**Cavia porcellus H0VH41 – Niban apoptosis regulator 1**

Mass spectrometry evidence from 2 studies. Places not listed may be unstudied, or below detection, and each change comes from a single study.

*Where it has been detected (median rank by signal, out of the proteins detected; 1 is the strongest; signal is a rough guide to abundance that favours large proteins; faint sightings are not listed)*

sclera — #890 of 6100 (1 study)
choroid — #1400 of 6700 (1 study)
cochlea — #690 of 1300 (1 study)